60S ribosomal protein L23, putative, expressed (LOC_Os03g04590), Oryza sativa [Q9AV77]

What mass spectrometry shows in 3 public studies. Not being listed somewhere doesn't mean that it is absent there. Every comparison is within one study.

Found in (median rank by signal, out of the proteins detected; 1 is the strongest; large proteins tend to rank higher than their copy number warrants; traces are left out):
leaf (Oryza sativa with Magnaporthe oryzae) | rank 190 of 2300 (1 study)
shoot (Oryza sativa with Rhizoctonia solani) | rank 420 of 4300 (1 study)
shoot | rank 480 of 4300 (1 study)
leaf (Oryza sativa with Schizotetranychus oryzae) | rank 300 of 510 (1 study)

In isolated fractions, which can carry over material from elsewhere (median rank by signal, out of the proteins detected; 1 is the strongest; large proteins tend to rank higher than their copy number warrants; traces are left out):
shoot, extracellular vesicles | rank 140 of 3900 (1 study)
shoot, extracellular vesicles (Oryza sativa with Rhizoctonia solani) | rank 180 of 3300 (1 study)